**Arabidopsis thaliana CRT1 Calreticulin-1 [O04151]**

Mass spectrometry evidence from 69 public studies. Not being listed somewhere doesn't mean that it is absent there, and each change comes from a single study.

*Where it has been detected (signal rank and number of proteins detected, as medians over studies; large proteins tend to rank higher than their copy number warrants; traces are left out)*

• cell suspension culture; no. 49 of 4800 (1 study)
• embryo; no. 66 of 1900 (1 study)
• mature pollen; no. 100 of 3700 (1 study)
• leaf epidermis; no. 200 of 3700 (1 study)
• cultured cells; no. 230 of 3500 (3 studies, 180 to 230)
• seed; no. 320 of 4400 (2 studies, 240 to 400)
• shoot; no. 320 of 4100 (6 studies, 190 to 1900)
• root; no. 360 of 4800 (7 studies, 78 to 1300)
• dry seed; no. 280 of 2800 (1 study)
• leaf epidermis (Arabidopsis thaliana with Fusarium graminearum); no. 350 of 3600 (1 study)
• seedling; no. 380 of 3500 (18 studies, middle half 210 to 520)
• leaf trichomes; no. 210 of 940 (1 study)
• whole plant; no. 600 of 4800 (4 studies, 200 to 850)
• leaf; no. 480 of 2600 (14 studies, middle half 360 to 510)
• rosette; no. 630 of 3100 (4 studies, 280 to 1600)
• seedling (Arabidopsis thaliana with Actinacidiphila cocklensis); no. 550 of 2400 (1 study)
• seedling (Arabidopsis thaliana with Actinacidiphila bryophytorum); no. 570 of 2400 (1 study)

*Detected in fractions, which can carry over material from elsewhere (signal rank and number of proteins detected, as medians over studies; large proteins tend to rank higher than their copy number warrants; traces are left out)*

• seedling, heat-stable proteome; no. 29 of 650 (1 study)
• cell suspension culture, soluble fraction; no. 90 of 6000 (1 study)
• hypocotyl, cytosol; no. 100 of 2900 (1 study)
• seed, polysomes; no. 190 of 5300 (1 study)
• germinating seed, heat-stable proteome; no. 64 of 490 (1 study)
• hypocotyl, membranes; no. 89 of 910 (1 study)
• leaf, membranes; no. 150 of 2000 (2 studies, 77 to 230)
• seed, monosomes; no. 320 of 6300 (1 study)
• chloroplasts; no. 350 of 3700 (1 study)
• inflorescence, nuclei-enriched extract; no. 420 of 3200 (1 study)
• leaf apoplast, apoplastic fluid (Arabidopsis thaliana with Albugo laibachii); no. 370 of 2000 (1 study)
• leaf apoplast, apoplastic fluid (Arabidopsis thaliana with Albugo candida); no. 430 of 2000 (1 study)
• leaf apoplast, apoplastic fluid; no. 410 of 1800 (1 study)
• leaf, apoplastic fluid; no. 370 of 1300 (1 study)
• root, plasma membrane; no. 1100 of 4800 (1 study)

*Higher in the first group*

• rosette leaves of Arabidopsis thaliana Col-0 plants; combined high light and chilling stress (72 h) vs control conditions, in Col-0: quantified only in Col-0 stress (n=3)
• rosette leaves of hydroponically grown Arabidopsis thaliana Col-0 plants; iron deficiency vs control: 1.5-fold (n=4)
• leaves of Arabidopsis thaliana; amiNAA10 knockdown vs wild type: 1.7-fold (n=3)
• leaves of 28-day-old Arabidopsis thaliana plants; pNHP1 line vs wild type: 4.4-fold (n=3)
• leaves of 28-day-old Arabidopsis thaliana plants; pNHP2 line vs wild type: 4.4-fold (n=3)
• roots of Arabidopsis thaliana seedlings; G. diazotrophicus PAL5 volatiles (21 days) vs no volatiles: 2.3-fold (n=3)
• 6-day-old Arabidopsis thaliana gun1-102 mutant seedlings; lincomycin vs untreated, in gun1-102 mutant: 1.6-fold (n=3)
• Arabidopsis thaliana plants; nitrogen starvation vs control with nitrogen, in atg5 knockout: 1.5-fold (n=4)
• Arabidopsis thaliana plants; nitrogen starvation vs control with nitrogen, in atg7 knockout: 1.7-fold (n=4)

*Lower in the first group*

• Arabidopsis thaliana suspension cell cultures; phosphate vs phosphate-starved: 1.6-fold (n=4)
• shoots of 15-day-old Arabidopsis thaliana seedlings; ctu2 mutant vs wild type: 1.7-fold (n=6)